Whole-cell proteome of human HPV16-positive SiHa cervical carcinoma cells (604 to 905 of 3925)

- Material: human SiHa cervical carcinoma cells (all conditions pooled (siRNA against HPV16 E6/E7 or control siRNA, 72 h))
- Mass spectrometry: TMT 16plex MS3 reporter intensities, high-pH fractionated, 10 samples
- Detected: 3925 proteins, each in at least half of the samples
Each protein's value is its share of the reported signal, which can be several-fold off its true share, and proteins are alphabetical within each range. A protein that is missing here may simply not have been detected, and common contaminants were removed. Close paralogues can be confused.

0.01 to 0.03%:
Symbol,Protein id,Protein name
ABCF2,Q9UG63,ATP-binding cassette sub-family F member 2
ACIN1,Q9UKV3,Apoptotic chromatin condensation inducer in the nucleus
ACOT7,O00154,Cytosolic acyl coenzyme A thioester hydrolase
ACTR2,P61160,Actin-related protein 2
ADAR,P55265,Double-stranded RNA-specific adenosine deaminase
ADRM1,Q16186,Proteasomal ubiquitin receptor ADRM1
AFG3L2,Q9Y4W6,Mitochondrial inner membrane m-AAA protease component AFG3L2
AGPS,O00116,"Alkyldihydroxyacetonephosphate synthase, peroxisomal"
AHCYL1,O43865,S-adenosylhomocysteine hydrolase-like protein 1
AIMP1,Q12904,Aminoacyl tRNA synthase complex-interacting multifunctional protein 1
AIMP2,Q13155,Aminoacyl tRNA synthase complex-interacting multifunctional protein 2
AK1,P00568,Adenylate kinase isoenzyme 1
ALDH9A1,P49189,4-trimethylaminobutyraldehyde dehydrogenase
ANKFY1,Q9P2R3,Rabankyrin-5
ANXA11,P50995,Annexin A11
ANXA7,P20073,Annexin A7
AP1G1,O43747,AP-1 complex subunit gamma-1
AP1M1,Q9BXS5,AP-1 complex subunit mu-1
APP,P05067,Amyloid-beta precursor protein
ARF3/ARF1,P61204,ADP-ribosylation factor 3
ARHGEF1,Q92888,Rho guanine nucleotide exchange factor 1
ARPC1B,O15143,Actin-related protein 2/3 complex subunit 1B
ATL3,Q6DD88,Atlastin-3
ATOX1,O00244,Copper transport protein ATOX1
ATP1B3,P54709,Sodium/potassium-transporting ATPase subunit beta-3
ATP5F1C,P36542,"ATP synthase F(1) complex subunit gamma, mitochondrial"
ATP5PB,P24539,"ATP synthase peripheral stalk subunit b, mitochondrial"
B2M,P61769,Beta-2-microglobulin
BCLAF1,Q9NYF8,Bcl-2-associated transcription factor 1
BTF3,P20290,Transcription factor BTF3
BUB3,O43684,Mitotic checkpoint protein BUB3
C1QBP,Q07021,"Complement component 1 Q subcomponent-binding protein, mitochondrial"
CALD1,Q05682,Caldesmon
CAPG,P40121,Macrophage-capping protein
CAPN2,P17655,Calpain-2 catalytic subunit
CAPZB,P47756,F-actin-capping protein subunit beta
CARS1,P49589,"Cysteine--tRNA ligase, cytoplasmic"
CBR1,P16152,Carbonyl reductase [NADPH] 1
CBS,P35520,Cystathionine beta-synthase
CCAR2,Q8N163,Cell cycle and apoptosis regulator protein 2
CD70,P32970,CD70 antigen
CDK1,P06493,Cyclin-dependent kinase 1
CHCHD3,Q9NX63,MICOS complex subunit MIC19
CHD4,Q14839,Chromodomain-helicase-DNA-binding protein 4
CHMP2B,Q9UQN3,Charged multivesicular body protein 2b
CLIP1,P30622,CAP-Gly domain-containing linker protein 1
CMBL,Q96DG6,Carboxymethylenebutenolidase homolog
CNBP,P62633,CCHC-type zinc finger nucleic acid binding protein
CNDP2,Q96KP4,Cytosolic non-specific dipeptidase
CNN3,Q15417,Calponin-3
COPS4,Q9BT78,COP9 signalosome complex subunit 4
COPZ1,P61923,Coatomer subunit zeta-1
COX5B,P10606,"Cytochrome c oxidase subunit 5B, mitochondrial"
COX7C,P15954,"Cytochrome c oxidase subunit 7C, mitochondrial"
CPNE3,O75131,Copine-3
CROCC,Q5TZA2,Rootletin
CSDE1,O75534,Cold shock domain-containing protein E1
CSK,P41240,Tyrosine-protein kinase CSK
CTSD,P07339,Cathepsin D
CYC1,P08574,"Cytochrome c1, heme protein, mitochondrial"
CYCS,P99999,Cytochrome c
DBI,P07108,Acyl-CoA-binding protein
DBNL,Q9UJU6,Drebrin-like protein
DCTN1,Q14203,Dynactin subunit 1
DDX18,Q9NVP1,ATP-dependent RNA helicase DDX18
DDX27,Q96GQ7,Probable ATP-dependent RNA helicase DDX27
DEK,P35659,Protein DEK
DLAT,P10515,"Dihydrolipoyllysine-residue acetyltransferase component of pyruvate dehydrogenase complex, mitochondrial"
DLST,P36957,"Dihydrolipoyllysine-residue succinyltransferase component of 2-oxoglutarate dehydrogenase complex, mitochondrial"
DNAJA1,P31689,DnaJ homolog subfamily A member 1
DNAJA2,O60884,DnaJ homolog subfamily A member 2
DNAJC3,Q13217,DnaJ homolog subfamily C member 3
DPP3,Q9NY33,Dipeptidyl peptidase 3
DPYSL5,Q9BPU6,Dihydropyrimidinase-related protein 5
DSP,P15924,Desmoplakin
DYNC1I2,Q13409,Cytoplasmic dynein 1 intermediate chain 2
EDF1,O60869,Endothelial differentiation-related factor 1
EHD1,Q9H4M9,EH domain-containing protein 1
EHD2,Q9NZN4,EH domain-containing protein 2
EIF2A,Q9BY44,Eukaryotic translation initiation factor 2A
EIF3D,O15371,Eukaryotic translation initiation factor 3 subunit D
EIF3E,P60228,Eukaryotic translation initiation factor 3 subunit E
EIF3G,O75821,Eukaryotic translation initiation factor 3 subunit G
EIF3L,Q9Y262,Eukaryotic translation initiation factor 3 subunit L
EIF4A3,P38919,Eukaryotic initiation factor 4A-III
EIF4G2,P78344,Eukaryotic translation initiation factor 4 gamma 2
EIF5,P55010,Eukaryotic translation initiation factor 5
EIF5B,O60841,Eukaryotic translation initiation factor 5B
ELAVL1,Q15717,ELAV-like protein 1
EPPK1,P58107,Epiplakin
EPS8L2,Q9H6S3,Epidermal growth factor receptor kinase substrate 8-like protein 2
ESYT1,Q9BSJ8,Extended synaptotagmin-1
FBXO2,Q9UK22,F-box only protein 2
FERMT2,Q96AC1,Fermitin family homolog 2
FHL2,Q14192,Four and a half LIM domains protein 2
FKBP3,Q00688,Peptidyl-prolyl cis-trans isomerase FKBP3
FLII,Q13045,Protein flightless-1 homolog
FUBP3,Q96I24,Far upstream element-binding protein 3
FXR1,P51114,RNA-binding protein FXR1
G3BP1,Q13283,Ras GTPase-activating protein-binding protein 1
GALE,Q14376,UDP-glucose 4-epimerase
GDI1,P31150,Rab GDP dissociation inhibitor alpha
GLG1,Q92896,Golgi apparatus protein 1
GLRX3,O76003,Glutaredoxin-3
GLS,O94925,"Glutaminase kidney isoform, mitochondrial"
GMPS,P49915,GMP synthase [glutamine-hydrolyzing]
GNAI2,P04899,Guanine nucleotide-binding protein G(i) subunit alpha-2
GNG5,P63218,Guanine nucleotide-binding protein G(I)/G(S)/G(O) subunit gamma-5
GNPDA1,P46926,Glucosamine-6-phosphate deaminase 1
GRPEL1,Q9HAV7,"GrpE protein homolog 1, mitochondrial"
GSTM3,P21266,Glutathione S-transferase Mu 3
GSTP1,P09211,Glutathione S-transferase P
H1-0,P07305,Histone H1.0
H2AZ2/H2AZ1,Q71UI9,Histone H2A.V
HDAC1,Q13547,Histone deacetylase 1
HMGB2,P26583,High mobility group protein B2
HNRNPH3,P31942,Heterogeneous nuclear ribonucleoprotein H3
HP1BP3,Q5SSJ5,Heterochromatin protein 1-binding protein 3
HSDL2,Q6YN16,Hydroxysteroid dehydrogenase-like protein 2
IARS2,Q9NSE4,"Isoleucine--tRNA ligase, mitochondrial"
IDE,P14735,Insulin-degrading enzyme
IGF2R,P11717,Cation-independent mannose-6-phosphate receptor
ILF2,Q12905,Interleukin enhancer-binding factor 2
ITGA2,P17301,Integrin alpha-2
ITGB1,P05556,Integrin beta-1
IVD,P26440,"Isovaleryl-CoA dehydrogenase, mitochondrial"
KIF5B,P33176,Kinesin-1 heavy chain
LAMA5,O15230,Laminin subunit alpha-5
LAMB3,Q13751,Laminin subunit beta-3
LARP1,Q6PKG0,La-related protein 1
LETM1,O95202,Mitochondrial proton/calcium exchanger protein
LONP1,P36776,"Lon protease homolog, mitochondrial"
LPP,Q93052,Lipoma-preferred partner
LUC7L2,Q9Y383,Putative RNA-binding protein Luc7-like 2
MACF1,Q9UPN3,"Microtubule-actin cross-linking factor 1, isoforms 1/2/3/4/5"
MACROH2A1,O75367,Core histone macro-H2A.1
MANF,P55145,Mesencephalic astrocyte-derived neurotrophic factor
MCM2,P49736,DNA replication licensing factor MCM2
MCM5,P33992,DNA replication licensing factor MCM5
MESD,Q14696,LRP chaperone MESD
MINK1/MAP4K4,Q8N4C8,Misshapen-like kinase 1
MISP,Q8IVT2,Mitotic interactor and substrate of PLK1
MT-CO2,P00403,Cytochrome c oxidase subunit 2
MTDH,Q86UE4,Protein LYRIC
MYBBP1A,Q9BQG0,Myb-binding protein 1A
MYH10,P35580,Myosin-10
MYO1B,O43795,Unconventional myosin-Ib
MYO1C,O00159,Unconventional myosin-Ic
NAA10,P41227,N-alpha-acetyltransferase 10
NAA15,Q9BXJ9,"N-alpha-acetyltransferase 15, NatA auxiliary subunit"
NAA50,Q9GZZ1,N-alpha-acetyltransferase 50
NACA,E9PAV3,"Nascent polypeptide-associated complex subunit alpha, muscle-specific form"
NANS,Q9NR45,N-acetylneuraminate-9-phosphate synthase
NAP1L1,P55209,Nucleosome assembly protein 1-like 1
NAT10,Q9H0A0,RNA cytidine acetyltransferase
NOP58,Q9Y2X3,Nucleolar protein 58
NPC2,P61916,NPC intracellular cholesterol transporter 2
NSF,P46459,Vesicle-fusing ATPase
NUCB2,P80303,Nucleobindin-2
NUCKS1,Q9H1E3,Nuclear ubiquitous casein and cyclin-dependent kinase substrate 1
NUP205,Q92621,Nuclear pore complex protein Nup205
NUP98,P52948,Nuclear pore complex protein Nup98-Nup96
NXF1,Q9UBU9,Nuclear RNA export factor 1
OAT,P04181,"Ornithine aminotransferase, mitochondrial"
OGDH,Q02218,2-oxoglutarate dehydrogenase complex component E1
OPA1,O60313,"Dynamin-like GTPase OPA1, mitochondrial"
OXSR1,O95747,Serine/threonine-protein kinase OSR1
PACSIN2,Q9UNF0,Protein kinase C and casein kinase substrate in neurons protein 2
PAFAH1B1,P43034,Platelet-activating factor acetylhydrolase IB subunit beta
PC,P11498,"Pyruvate carboxylase, mitochondrial"
PCBP1,Q15365,Poly(rC)-binding protein 1
PCK2,Q16822,"Phosphoenolpyruvate carboxykinase [GTP], mitochondrial"
PCMT1,P22061,Protein-L-isoaspartate(D-aspartate) O-methyltransferase
PDHA1,P08559,"Pyruvate dehydrogenase E1 component subunit alpha, somatic form, mitochondrial"
PDLIM5,Q96HC4,PDZ and LIM domain protein 5
PDLIM7,Q9NR12,PDZ and LIM domain protein 7
PEPD,P12955,Xaa-Pro dipeptidase
PFKL,P17858,"ATP-dependent 6-phosphofructokinase, liver type"
PFKM,P08237,"ATP-dependent 6-phosphofructokinase, muscle type"
PGAM5,Q96HS1,"Serine/threonine-protein phosphatase PGAM5, mitochondrial"
PGD,P52209,"6-phosphogluconate dehydrogenase, decarboxylating"
PITRM1,Q5JRX3,"Presequence protease, mitochondrial"
PKP3,Q9Y446,Plakophilin-3
PML,P29590,Protein PML
PMPCA,Q10713,Mitochondrial-processing peptidase subunit alpha
PNN,Q9H307,Pinin
PNPT1,Q8TCS8,"Polyribonucleotide nucleotidyltransferase 1, mitochondrial"
POR,P16435,NADPH--cytochrome P450 reductase
PPAT,Q06203,Amidophosphoribosyltransferase
PPIF,P30405,"Peptidyl-prolyl cis-trans isomerase F, mitochondrial"
PPP2CA,P67775,Serine/threonine-protein phosphatase 2A catalytic subunit alpha isoform
PPP6C,O00743,Serine/threonine-protein phosphatase 6 catalytic subunit
PRDX4,Q13162,Peroxiredoxin-4
PRKAR1A,P10644,cAMP-dependent protein kinase type I-alpha regulatory subunit
PRKAR2A,P13861,cAMP-dependent protein kinase type II-alpha regulatory subunit
PRMT5,O14744,Protein arginine N-methyltransferase 5
PRPF19,Q9UMS4,Pre-mRNA-processing factor 19
PRPF6,O94906,Pre-mRNA-processing factor 6
PSAT1,Q9Y617,Phosphoserine aminotransferase
PSMA2,P25787,Proteasome subunit alpha type-2
PSMB2,P49721,Proteasome subunit beta type-2
PSMB3,P49720,Proteasome subunit beta type-3
PSMB6,P28072,Proteasome subunit beta type-6
PSMB7,Q99436,Proteasome subunit beta type-7
PSMD4,P55036,26S proteasome non-ATPase regulatory subunit 4
PSMD5,Q16401,26S proteasome non-ATPase regulatory subunit 5
PSMD6,Q15008,26S proteasome non-ATPase regulatory subunit 6
PSPC1,Q8WXF1,Paraspeckle component 1
PTPN1,P18031,Tyrosine-protein phosphatase non-receptor type 1
PUF60,Q9UHX1,Poly(U)-binding-splicing factor PUF60
PXN,P49023,Paxillin
RAB10,P61026,Ras-related protein Rab-10
RAB14,P61106,Ras-related protein Rab-14
RAD23B,P54727,UV excision repair protein RAD23 homolog B
RANBP1,P43487,Ran-specific GTPase-activating protein
RAP1B/RAP1BL,P61224,Ras-related protein Rap-1b
RBM14,Q96PK6,RNA-binding protein 14
RBM39,Q14498,RNA-binding protein 39
RBM4/RBM4B,Q9BWF3,RNA-binding protein 4
RCC2,Q9P258,Protein RCC2
RDX,P35241,Radixin
RHOA,P61586,Transforming protein RhoA
RPL14,P50914,Large ribosomal subunit protein eL14
RPL17,P18621,Large ribosomal subunit protein uL22
RPL22,P35268,Large ribosomal subunit protein eL22
RPL29,P47914,Large ribosomal subunit protein eL29
RPL30,P62888,Large ribosomal subunit protein eL30
RPL35,P42766,Large ribosomal subunit protein uL29
RPS15A,P62244,Small ribosomal subunit protein uS8
RPS21,P63220,Small ribosomal subunit protein eS21
RPS28,P62857,Small ribosomal subunit protein eS28
RPS6KA1,Q15418,Ribosomal protein S6 kinase alpha-1
RUVBL1,Q9Y265,RuvB-like 1
S100A10,P60903,Protein S100-A10
S100P,P25815,Protein S100-P
SAFB2,Q14151,Scaffold attachment factor B2
SAR1A,Q9NR31,Small COPII coat GTPase SAR1A
SEC23A,Q15436,Protein transport protein Sec23A
SEC24C,P53992,Protein transport protein Sec24C
SERPINB6,P35237,Serpin B6
SFXN1,Q9H9B4,Sideroflexin-1
SH3GL1,Q99961,Endophilin-A2
SLC38A1,Q9H2H9,Sodium-coupled neutral amino acid symporter 1
SMC2,O95347,Structural maintenance of chromosomes protein 2
SMC4,Q9NTJ3,Structural maintenance of chromosomes protein 4
SNRPB/SNRPN,P14678,Small nuclear ribonucleoprotein-associated proteins B and B'
SNRPB2,P08579,U2 small nuclear ribonucleoprotein B''
SNX12,Q9UMY4,Sorting nexin-12
SRP54,P61011,Signal recognition particle subunit SRP54
SRP72,O76094,Signal recognition particle subunit SRP72
SRP9,P49458,Signal recognition particle 9 kDa protein
SRPRB,Q9Y5M8,Signal recognition particle receptor subunit beta
SRRM2,Q9UQ35,Serine/arginine repetitive matrix protein 2
SRSF9,Q13242,Serine/arginine-rich splicing factor 9
SSR3,Q9UNL2,Translocon-associated protein subunit gamma
STRAP,Q9Y3F4,Serine-threonine kinase receptor-associated protein
SUB1,P53999,Activated RNA polymerase II transcriptional coactivator p15
SUCLG1,P53597,"Succinate--CoA ligase [ADP/GDP-forming] subunit alpha, mitochondrial"
SUCLG2,Q96I99,"Succinate--CoA ligase [GDP-forming] subunit beta, mitochondrial"
SUGT1,Q9Y2Z0,Protein SGT1 homolog
TES,Q9UGI8,Testin
THOC3,Q96J01,THO complex subunit 3
TIMM44,O43615,Mitochondrial import inner membrane translocase subunit TIM44
TIMP1,P01033,Metalloproteinase inhibitor 1
TMA7,Q9Y2S6,Translation machinery-associated protein 7
TMED2,Q15363,Transmembrane emp24 domain-containing protein 2
TMEM43,Q9BTV4,Transmembrane protein 43
TMPO,P42166,"Lamina-associated polypeptide 2, isoform alpha"
TP53BP1,Q12888,TP53-binding protein 1
TPM3,P06753,Tropomyosin alpha-3 chain
TRIM29,Q14134,Tripartite motif-containing protein 29
TRIP13,Q15645,Pachytene checkpoint protein 2 homolog
TRMT10C,Q7L0Y3,tRNA methyltransferase 10 homolog C
TRMT6,Q9UJA5,tRNA (adenine(58)-N(1))-methyltransferase non-catalytic subunit TRM6
TTLL12,Q14166,Tubulin--tyrosine ligase-like protein 12
TUBB6,Q9BUF5,Tubulin beta-6 chain
TWF1,Q12792,Twinfilin-1
TXLNA,P40222,Alpha-taxilin
TXNDC5,Q8NBS9,Thioredoxin domain-containing protein 5
U2AF1/U2AF1L4,Q01081,Splicing factor U2AF 35 kDa subunit
UBAP2L,Q14157,Ubiquitin-associated protein 2-like
UBE2M,P61081,NEDD8-conjugating enzyme Ubc12
UBE2V1,Q13404,Ubiquitin-conjugating enzyme E2 variant 1
UGDH,O60701,UDP-glucose 6-dehydrogenase
UGGT1,Q9NYU2,UDP-glucose:glycoprotein glucosyltransferase 1
UMPS,P11172,Uridine 5'-monophosphate synthase
UNC45A,Q9H3U1,Protein unc-45 homolog A
UPF1,Q92900,Regulator of nonsense transcripts 1
UQCR10,Q9UDW1,Cytochrome b-c1 complex subunit 9
UQCRC1,P31930,"Cytochrome b-c1 complex subunit 1, mitochondrial"
USO1,O60763,General vesicular transport factor p115
USP10,Q14694,Ubiquitin carboxyl-terminal hydrolase 10
USP14,P54578,Ubiquitin carboxyl-terminal hydrolase 14
USP5,P45974,Ubiquitin carboxyl-terminal hydrolase 5
USP7,Q93009,Ubiquitin carboxyl-terminal hydrolase 7
USP9X,Q93008,Ubiquitin carboxyl-terminal hydrolase 9X
VARS1,P26640,Valine--tRNA ligase
VASP,P50552,Vasodilator-stimulated phosphoprotein
VPS29,Q9UBQ0,Vacuolar protein sorting-associated protein 29
VPS4A,Q9UN37,Vacuolar protein sorting-associated protein 4A
VTA1,Q9NP79,Vacuolar protein sorting-associated protein VTA1 homolog
XPNPEP1,Q9NQW7,Xaa-Pro aminopeptidase 1